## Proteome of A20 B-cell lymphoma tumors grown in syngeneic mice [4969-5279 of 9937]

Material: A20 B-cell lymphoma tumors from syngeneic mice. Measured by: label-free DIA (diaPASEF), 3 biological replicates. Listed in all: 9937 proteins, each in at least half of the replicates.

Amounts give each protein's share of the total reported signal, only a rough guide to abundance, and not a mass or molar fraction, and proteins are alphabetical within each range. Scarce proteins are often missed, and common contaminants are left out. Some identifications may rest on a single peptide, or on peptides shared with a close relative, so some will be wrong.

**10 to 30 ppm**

| gene | accession | description |
| --- | --- | --- |
| Adamts16 | Q69Z28 | A disintegrin and metalloproteinase with thrombospondin motifs 16 |
| Adck5 | Q80V03 | Uncharacterized aarF domain-containing protein kinase 5 |
| Afm | O89020 | Afamin |
| Agfg2 | Q80WC7 | Arf-GAP domain and FG repeat-containing protein 2 |
| Agtpbp1 | Q641K1 | Cytosolic carboxypeptidase 1 |
| Aifm2 | Q8BUE4 | Ferroptosis suppressor protein 1 |
| Akap13 | E9Q394 | A-kinase anchor protein 13 |
| Akirin1 | Q99LF1 | Akirin-1 |
| Akr1e2 | Q9DCT1 | 1,5-anhydro-D-fructose reductase |
| Alkbh6 | Q8K2U2 | Probable RNA/DNA demethylase ALKBH6 |
| Ambp | Q07456 | Protein AMBP |
| Ammecr1 | Q9JHT5 | Nuclear protein AMMECR1 |
| Ankrd52 | Q8BTI7 | Serine/threonine-protein phosphatase 6 regulatory ankyrin repeat subunit C |
| Arid4b | A2CG63 | AT-rich interactive domain-containing protein 4B |
| Arih2 | Q9Z1K6 | E3 ubiquitin-protein ligase ARIH2 |
| Arl6 | O88848 | ADP-ribosylation factor-like protein 6 |
| Armh3 | Q6PD19 | Armadillo-like helical domain-containing protein 3 |
| Arsb | P50429 | Arylsulfatase B |
| Asb3 | Q9WV72 | Ankyrin repeat and SOCS box protein 3 |
| Ascc2 | Q91WR3 | Activating signal cointegrator 1 complex subunit 2 |
| Atf6b | O35451 | Cyclic AMP-dependent transcription factor ATF-6 beta |
| Atg2b | Q80XK6 | Autophagy-related protein 2 homolog B |
| Atp5mc2 | P56383 | ATP synthase F(0) complex subunit C2, mitochondrial |
| Avil | O88398 | Advillin |
| B3gat3 | P58158 | Galactosylgalactosylxylosylprotein 3-beta-glucuronosyltransferase 3 |
| Bclaf3 | A2AG58 | BCLAF1 and THRAP3 family member 3 |
| Bet1l | O35153 | BET1-like protein |
| Bin2 | D3Z6Q9 | Bridging integrator 2 |
| Bloc1s5 | Q8R015 | Biogenesis of lysosome-related organelles complex 1 subunit 5 |
| Bod1l | E9Q6J5 | Biorientation of chromosomes in cell division protein 1-like 1 |
| Borcs5 | Q9D920 | BLOC-1-related complex subunit 5 |
| Brms1l | Q3U1T3 | Breast cancer metastasis-suppressor 1-like protein |
| Ca13 | Q9D6N1 | Carbonic anhydrase 13 |
| Cacna1s | Q02789 | Voltage-dependent L-type calcium channel subunit alpha-1S |
| Camk2d | Q6PHZ2 | Calcium/calmodulin-dependent protein kinase type II subunit delta |
| Cbr2 | P08074 | Carbonyl reductase [NADPH] 2 |
| Ccdc43 | Q9CR29 | Coiled-coil domain-containing protein 43 |
| Ccdc59 | Q8R2N0 | Thyroid transcription factor 1-associated protein 26 |
| Ccdc88b | Q4QRL3 | Coiled-coil domain-containing protein 88B |
| Ccnl2 | Q9JJA7 | Cyclin-L2 |
| Ccpg1 | Q640L3 | Cell cycle progression protein 1 |
| Cd59a | O55186 | CD59A glycoprotein |
| Cdc26 | Q99JP4 | Anaphase-promoting complex subunit CDC26 |
| Cdk17 | Q8K0D0 | Cyclin-dependent kinase 17 |
| Cep131 | Q62036 | Centrosomal protein of 131 kDa |
| Cers4 | Q9D6J1 | Ceramide synthase 4 |
| Cers6 | Q8C172 | Ceramide synthase 6 |
| Cfi | Q61129 | Complement factor I |
| Chkb | O55229 | Choline/ethanolamine kinase |
| Ckmt2 | Q6P8J7 | Creatine kinase S-type, mitochondrial |
| Cldnd1 | Q9CQX5 | Claudin domain-containing protein 1 |
| Clec6a | Q9JKF4 | C-type lectin domain family 6 member A |
| Clip2 | Q9Z0H8 | CAP-Gly domain-containing linker protein 2 |
| Cnn3 | Q9DAW9 | Calponin-3 |
| Cnnm3 | Q32NY4 | Metal transporter CNNM3 |
| Col18a1 | P39061 | Collagen alpha-1(XVIII) chain |
| Commd6 | Q3V4B5 | COMM domain-containing protein 6 |
| Commd9 | Q8K2Q0 | COMM domain-containing protein 9 |
| Coq3 | Q8BMS4 | Ubiquinone biosynthesis O-methyltransferase, mitochondrial |
| Cox10 | Q8CFY5 | Protoheme IX farnesyltransferase, mitochondrial |
| Cox11 | Q6P8I6 | Cytochrome c oxidase assembly protein COX11, mitochondrial |
| Cox18 | Q8VC74 | Cytochrome c oxidase assembly protein COX18, mitochondrial |
| Crtap | Q9CYD3 | Cartilage-associated protein |
| Dalrd3 | Q6PJN8 | DALR anticodon-binding domain-containing protein 3 |
| Dcaf1 | Q80TR8 | DDB1- and CUL4-associated factor 1 |
| Dcp1a | Q91YD3 | mRNA-decapping enzyme 1A |
| Dcxr | Q91X52 | L-xylulose reductase |
| Dennd3 | A2RT67 | DENN domain-containing protein 3 |
| Dffb | O54788 | DNA fragmentation factor subunit beta |
| Dnajc1 | Q61712 | DnaJ homolog subfamily C member 1 |
| Dnajc17 | Q91WT4 | DnaJ homolog subfamily C member 17 |
| Dnttip1 | Q99LB0 | Deoxynucleotidyltransferase terminal-interacting protein 1 |
| Dpp8 | Q80YA7 | Dipeptidyl peptidase 8 |
| Drosha | Q5HZJ0 | Ribonuclease 3 |
| Dtnbp1 | Q91WZ8 | Dysbindin |
| Dym | Q8CHY3 | Dymeclin |
| Ect2 | Q07139 | Protein ECT2 |
| Emilin1 | Q99K41 | EMILIN-1 |
| Emilin2 | Q8K482 | EMILIN-2 |
| Entpd3 | Q8BFW6 | Ectonucleoside triphosphate diphosphohydrolase 3 |
| Entpd5 | Q9WUZ9 | Ectonucleoside triphosphate diphosphohydrolase 5 |
| Entpd7 | Q3TCT4 | Ectonucleoside triphosphate diphosphohydrolase 7 |
| Epg5 | Q80TA9 | Ectopic P granules protein 5 homolog |
| Ephx2 | P34914 | Bifunctional epoxide hydrolase 2 |
| Epn1 | Q80VP1 | Epsin-1 |
| Ets1 | P27577 | Protein C-ets-1 |
| Exd2 | Q8VEG4 | Exonuclease 3'-5' domain-containing protein 2 |
| Exoc6 | Q8R313 | Exocyst complex component 6 |
| Exoc8 | Q6PGF7 | Exocyst complex component 8 |
| Extl3 | Q9WVL6 | Exostosin-like 3 |
| F11r | O88792 | Junctional adhesion molecule A |
| Fars2 | Q99M01 | Phenylalanine--tRNA ligase, mitochondrial |
| Fbxo5 | Q7TSG3 | F-box only protein 5 |
| Fcho2 | Q3UQN2 | F-BAR domain only protein 2 |
| Fdft1 | P53798 | Squalene synthase |
| Flot2 | Q60634 | Flotillin-2 |
| Foxp1 | P58462 | Forkhead box protein P1 |
| Fuca1 | Q99LJ1 | Tissue alpha-L-fucosidase |
| Gaa | P70699 | Lysosomal alpha-glucosidase |
| Gfap | P03995 | Glial fibrillary acidic protein |
| Glt8d1 | Q6NSU3 | Glycosyltransferase 8 domain-containing protein 1 |
| Golga3 | P55937 | Golgin subfamily A member 3 |
| Golim4 | Q8BXA1 | Golgi integral membrane protein 4 |
| Gon7 | P0C8B4 | EKC/KEOPS complex subunit GON7 |
| Gpatch8 | A2A6A1 | G patch domain-containing protein 8 |
| Gpcpd1 | Q8C0L9 | Glycerophosphocholine phosphodiesterase GPCPD1 |
| Gpr108 | Q91WD0 | Protein GPR108 |
| H1-2 | P15864 | Histone H1.2 |
| H2-Q7 | P14429 | H-2 class I histocompatibility antigen, Q7 alpha chain |
| Haus8 | Q99L00 | HAUS augmin-like complex subunit 8 |
| Hint3 | Q9CPS6 | Adenosine 5'-monophosphoramidase HINT3 |
| Hps6 | Q8BLY7 | BLOC-2 complex member HPS6 |
| Hspb3 | Q9QZ57 | Heat shock protein beta-3 |
| Hus1 | Q8BQY8 | Checkpoint protein HUS1 |
| Ighg2b | P01867 | Immunoglobulin heavy constant gamma 2B |
| Igsf8 | Q8R366 | Immunoglobulin superfamily member 8 |
| Impact | O55091 | Protein IMPACT |
| Ino80c | Q8BHA0 | INO80 complex subunit C |
| Inppl1 | Q6P549 | Phosphatidylinositol 3,4,5-trisphosphate 5-phosphatase 2 |
| Ints12 | Q9D168 | Integrator complex subunit 12 |
| Ints15 | Q8BGA7 | Integrator complex subunit 15 |
| Isg20 | Q9JL16 | Interferon-stimulated gene 20 kDa protein |
| Junb | P09450 | Transcription factor JunB |
| Kat5 | Q8CHK4 | Histone acetyltransferase KAT5 |
| Kbtbd4 | Q8R179 | Kelch repeat and BTB domain-containing protein 4 |
| Kct2 | Q8K201 | Keratinocyte-associated transmembrane protein 2 |
| Kctd15 | Q8K0E1 | BTB/POZ domain-containing protein KCTD15 |
| Keap1 | Q9Z2X8 | Kelch-like ECH-associated protein 1 |
| Khdc4 | Q3TCX3 | KH homology domain-containing protein 4 |
| Kiaa0319l | Q8K135 | Dyslexia-associated protein KIAA0319-like protein |
| Klhl9 | Q6ZPT1 | Kelch-like protein 9 |
| Krit1 | Q6S5J6 | Krev interaction trapped protein 1 |
| Lcp2 | Q60787 | Lymphocyte cytosolic protein 2 |
| Lrmda | Q9D9B4 | Leucine-rich melanocyte differentiation-associated protein |
| Lrrc20 | Q8CI70 | Leucine-rich repeat-containing protein 20 |
| Maged1 | Q9QYH6 | Melanoma-associated antigen D1 |
| Manba | Q8K2I4 | Beta-mannosidase |
| Map2k3 | O09110 | Dual specificity mitogen-activated protein kinase kinase 3 |
| Mapre3 | Q6PER3 | Microtubule-associated protein RP/EB family member 3 |
| Marveld2 | Q3UZP0 | MARVEL domain-containing protein 2 |
| Mbtd1 | Q6P5G3 | MBT domain-containing protein 1 |
| Mcemp1 | Q9D8U6 | Mast cell-expressed membrane protein 1 |
| Mecp2 | Q9Z2D6 | Methyl-CpG-binding protein 2 |
| Med22 | Q62276 | Mediator of RNA polymerase II transcription subunit 22 |
| Med4 | Q9CQA5 | Mediator of RNA polymerase II transcription subunit 4 |
| Melk | Q61846 | Maternal embryonic leucine zipper kinase |
| Mettl5 | Q8K1A0 | rRNA N(6)-adenosine-methyltransferase METTL5 |
| Mgarp | Q8VI64 | Protein MGARP |
| Mocs2 | Q9Z224 | Molybdopterin synthase sulfur carrier subunit |
| Mpi | Q924M7 | Mannose-6-phosphate isomerase |
| Mrpl51 | Q9CPY1 | Large ribosomal subunit protein mL51 |
| Msr1 | P30204 | Macrophage scavenger receptor types I and II |
| Mterf4 | Q8BVN4 | Transcription termination factor 4, mitochondrial |
| Mtg1 | Q8R2R6 | Mitochondrial ribosome-associated GTPase 1 |
| Mthfsd | Q3URQ7 | Methenyltetrahydrofolate synthase domain-containing protein |
| Mtif3 | Q9CZD5 | Translation initiation factor IF-3, mitochondrial |
| Mtmr12 | Q80TA6 | Myotubularin-related protein 12 |
| Mtmr9 | Q9Z2D0 | Myotubularin-related protein 9 |
| Mtres1 | Q9CQF4 | Mitochondrial transcription rescue factor 1 |
| Mtss1 | Q8R1S4 | Protein MTSS 1 |
| Mtx2 | O88441 | Metaxin-2 |
| Mylk | Q6PDN3 | Myosin light chain kinase, smooth muscle |
| Nab2 | Q61127 | NGFI-A-binding protein 2 |
| Nabp1 | Q8BGW5 | SOSS complex subunit B2 |
| Nanp | Q9CPT3 | N-acylneuraminate-9-phosphatase |
| Ncapd3 | Q6ZQK0 | Condensin-2 complex subunit D3 |
| Ndst1 | Q3UHN9 | Bifunctional heparan sulfate N-deacetylase/N-sulfotransferase 1 |
| Ndufv3 | Q8BK30 | NADH dehydrogenase [ubiquinone] flavoprotein 3, mitochondrial |
| Nefh | P19246 | Neurofilament heavy polypeptide |
| Nemp2 | Q8CB65 | Nuclear envelope integral membrane protein 2 |
| Nenf | Q9CQ45 | Neudesin |
| Neto1 | Q8R4I7 | Neuropilin and tolloid-like protein 1 |
| Neu1 | O35657 | Sialidase-1 |
| Nf1 | Q04690 | Neurofibromin |
| Niban2 | Q8R1F1 | Protein Niban 2 |
| Nkap | Q9D0F4 | NF-kappa-B-activating protein |
| Nqo2 | Q9JI75 | Ribosyldihydronicotinamide dehydrogenase [quinone] |
| Nt5dc3 | Q3UHB1 | 5'-nucleotidase domain-containing protein 3 |
| Ntaq1 | Q80WB5 | Protein N-terminal glutamine amidohydrolase |
| Nubpl | Q9CWD8 | Iron-sulfur cluster transfer protein NUBPL |
| Ogfod1 | Q3U0K8 | Prolyl 3-hydroxylase OGFOD1 |
| Orai2 | Q8BH10 | Protein orai-2 |
| Osbpl5 | Q9ER64 | Oxysterol-binding protein-related protein 5 |
| Ostm1 | Q8BGT0 | Osteopetrosis-associated transmembrane protein 1 |
| Otulinl | Q3TVP5 | Inactive ubiquitin thioesterase OTULINL |
| P01806 | P01806 | Ig heavy chain V region 441 |
| P03976 | P03976 | Ig kappa chain V-II region 17S29.1 |
| P2ry10 | Q8BFU7 | Putative P2Y purinoceptor 10 |
| Panx1 | Q9JIP4 | Pannexin-1 |
| Pcyt1a | P49586 | Choline-phosphate cytidylyltransferase A |
| Pdss2 | Q33DR3 | All trans-polyprenyl-diphosphate synthase PDSS2 |
| Pea15 | Q62048 | Astrocytic phosphoprotein PEA-15 |
| Pigo | Q9JJI6 | GPI ethanolamine phosphate transferase 3, catalytic subunit |
| Pigx | Q99LV7 | GPI alpha-1,4-mannosyltransferase I, stabilizing subunit |
| Pip4k2b | Q80XI4 | Phosphatidylinositol 5-phosphate 4-kinase type-2 beta |
| Pla2r1 | Q62028 | Secretory phospholipase A2 receptor |
| Plin4 | O88492 | Perilipin-4 |
| Pls1 | Q3V0K9 | Plastin-1 |
| Pltp | P55065 | Phospholipid transfer protein |
| Pold3 | Q9EQ28 | DNA polymerase delta subunit 3 |
| Polr2m | Q6P6I6 | DNA-directed RNA polymerase II subunit GRINL1A |
| Polr3b | P59470 | DNA-directed RNA polymerase III subunit RPC2 |
| Ppm1f | Q8CGA0 | Protein phosphatase 1F |
| Psmb5 | O55234 | Proteasome subunit beta type-5 |
| Psmd10 | Q9Z2X2 | 26S proteasome non-ATPase regulatory subunit 10 |
| Q3U6N9 | Q3U6N9 | UPF0488 protein C8orf33 homolog |
| Q8C0X8 | Q8C0X8 | Sperm motility kinase X |
| Q8C5K5 | Q8C5K5 | Uncharacterized protein CXorf38 homolog |
| Qrich1 | Q3UA37 | Transcriptional regulator QRICH1 |
| Rab33b | O35963 | Ras-related protein Rab-33B |
| Rangrf | Q9JIB0 | Ran guanine nucleotide release factor |
| Rasal3 | Q8C2K5 | RAS protein activator like-3 |
| Rasgrp2 | Q9QUG9 | RAS guanyl-releasing protein 2 |
| Rbfa | Q6P3B9 | Putative ribosome-binding factor A, mitochondrial |
| Rbm33 | Q9CXK9 | RNA-binding protein 33 |
| Rbm43 | Q99J64 | RNA-binding protein 43 |
| Rdh12 | Q8BYK4 | Retinol dehydrogenase 12 |
| Rfx3 | P48381 | Transcription factor RFX3 |
| Rgs12 | Q8CGE9 | Regulator of G-protein signaling 12 |
| Riok2 | Q9CQS5 | Serine/threonine-protein kinase RIO2 |
| Riox1 | Q9JJF3 | Ribosomal oxygenase 1 |
| Rmnd1 | Q8CI78 | Required for meiotic nuclear division protein 1 homolog |
| Rnaseh2c | Q9CQ18 | Ribonuclease H2 subunit C |
| Rpl22l1 | Q9D7S7 | Ribosomal protein eL22-like 1 |
| Rpl37 | Q9D823 | Large ribosomal subunit protein eL37 |
| Rpp14 | Q9CQH8 | Ribonuclease P protein subunit p14 |
| Rps6kc1 | Q8BLK9 | Ribosomal protein S6 kinase delta-1 |
| Rufy2 | Q8R4C2 | RUN and FYVE domain-containing protein 2 |
| Runx3 | Q64131 | Runt-related transcription factor 3 |
| Rxrb | P28704 | Retinoic acid receptor RXR-beta |
| Scaf1 | Q5U4C3 | Splicing factor, arginine/serine-rich 19 |
| Scarb1 | Q61009 | Scavenger receptor class B member 1 |
| Sdf4 | Q61112 | 45 kDa calcium-binding protein |
| Sdhaf1 | Q3U276 | Succinate dehydrogenase assembly factor 1, mitochondrial |
| Sdhaf3 | Q8BQU3 | Succinate dehydrogenase assembly factor 3, mitochondrial |
| Sinhcaf | Q8C8M1 | SIN3-HDAC complex-associated factor |
| Slamf6 | Q9ET39 | SLAM family member 6 |
| Slc29a3 | Q99P65 | Equilibrative nucleoside transporter 3 |
| Slc39a1 | Q9QZ03 | Zinc transporter ZIP1 |
| Slc43a1 | Q8BSM7 | Large neutral amino acids transporter small subunit 3 |
| Slc43a3 | A2AVZ9 | Equilibrative nucleobase transporter 1 |
| Slc66a3 | Q8C6U2 | Solute carrier family 66 member 3 |
| Slit2 | Q9R1B9 | Slit homolog 2 protein |
| Smg1 | Q8BKX6 | Serine/threonine-protein kinase SMG1 |
| Snx18 | Q91ZR2 | Sorting nexin-18 |
| Snx8 | Q8CFD4 | Sorting nexin-8 |
| Spats2 | Q8K1N4 | Spermatogenesis-associated serine-rich protein 2 |
| Spc24 | Q9D083 | Kinetochore protein Spc24 |
| Spns1 | Q8R0G7 | Protein spinster homolog 1 |
| St14 | P56677 | Suppressor of tumorigenicity 14 protein homolog |
| Stambpl1 | Q76N33 | AMSH-like protease |
| Stat5a | P42230 | Signal transducer and activator of transcription 5A |
| Steap4 | Q923B6 | Metalloreductase STEAP4 |
| Susd2 | Q9DBX3 | Sushi domain-containing protein 2 |
| Synj1 | Q8CHC4 | Synaptojanin-1 |
| Synrg | Q5SV85 | Synergin gamma |
| Tbc1d10c | Q8C9V1 | Carabin |
| Tbc1d22a | Q8R5A6 | TBC1 domain family member 22A |
| Tbc1d5 | Q80XQ2 | TBC1 domain family member 5 |
| Tbc1d9b | Q5SVR0 | TBC1 domain family member 9B |
| Tcf21 | O35437 | Transcription factor 21 |
| Tec | P24604 | Tyrosine-protein kinase Tec |
| Telo2 | Q9DC40 | Telomere length regulation protein TEL2 homolog |
| Ten1 | Q9D7K2 | CST complex subunit TEN1 |
| Themis2 | Q91YX0 | Protein THEMIS2 |
| Thrb | P37242 | Thyroid hormone receptor beta |
| Thsd1 | Q9JM61 | Thrombospondin type-1 domain-containing protein 1 |
| Tmc4 | Q7TQ65 | Voltage-gated chloride channel TMC4 |
| Tmc6 | Q7TN60 | Transmembrane channel-like protein 6 |
| Tmc8 | Q7TN58 | Transmembrane channel-like protein 8 |
| Tmcc2 | Q80W04 | Transmembrane and coiled-coil domains protein 2 |
| Tmem101 | Q91VP7 | Transmembrane protein 101 |
| Tmem131 | O70472 | Transmembrane protein 131 |
| Tmem259 | Q8CIV2 | Membralin |
| Tmem39b | Q810L4 | Transmembrane protein 39B |
| Tmem65 | Q4VAE3 | Transmembrane protein 65 |
| Tmprss13 | Q5U405 | Transmembrane protease serine 13 |
| Tomm40l | Q9CZR3 | Mitochondrial import receptor subunit TOM40B |
| Tonsl | Q6NZL6 | Tonsoku-like protein |
| Topbp1 | Q6ZQF0 | DNA topoisomerase 2-binding protein 1 |
| Tor1b | Q9ER41 | Torsin-1B |
| Tppp | Q7TQD2 | Tubulin polymerization-promoting protein |
| Trim59 | Q922Y2 | Tripartite motif-containing protein 59 |
| Triobp | Q99KW3 | TRIO and F-actin-binding protein |
| Trit1 | Q80UN9 | tRNA dimethylallyltransferase |
| Trp53i11 | Q4QQM4 | Tumor protein p53-inducible protein 11 |
| Tsc22d4 | Q9EQN3 | TSC22 domain family protein 4 |
| Tsr2 | Q8C8T8 | Pre-rRNA-processing protein TSR2 homolog |
| Ttc39b | Q8BYY4 | Tetratricopeptide repeat protein 39B |
| Ttf2 | Q5NC05 | Transcription termination factor 2 |
| Txndc11 | Q8K2W3 | Thioredoxin domain-containing protein 11 |
| Txndc15 | Q6P6J9 | Thioredoxin domain-containing protein 15 |
| Ubl7 | Q91W67 | Ubiquitin-like protein 7 |
| Ubr2 | Q6WKZ8 | E3 ubiquitin-protein ligase UBR2 |
| Usp25 | P57080 | Ubiquitin carboxyl-terminal hydrolase 25 |
| Usp34 | Q6ZQ93 | Ubiquitin carboxyl-terminal hydrolase 34 |
| Usp40 | Q8BWR4 | Ubiquitin carboxyl-terminal hydrolase 40 |
| Vamp4 | O70480 | Vesicle-associated membrane protein 4 |
| Wdr83 | Q9DAJ4 | WD repeat domain-containing protein 83 |
| Wwox | Q91WL8 | WW domain-containing oxidoreductase |
| Wwp2 | Q9DBH0 | NEDD4-like E3 ubiquitin-protein ligase WWP2 |
| Zc3h4 | Q6ZPZ3 | Zinc finger CCCH domain-containing protein 4 |
| Zmat3 | O54836 | Zinc finger matrin-type protein 3 |
| Zmym2 | Q9CU65 | Zinc finger MYM-type protein 2 |
| Zmym4 | A2A791 | Zinc finger MYM-type protein 4 |
| Znf131 | Q8K3J5 | Zinc finger protein 131 |
| Znf239 | P24399 | Zinc finger protein 239 |
| Znf414 | Q9DCK4 | Zinc finger protein 414 |
| Znf668 | Q8K2R5 | Zinc finger protein 668 |
| Zwilch | Q8R060 | Protein zwilch homolog |
| Zwint | Q9CQU5 | Outer kinetochore KNL1 complex subunit ZWINT |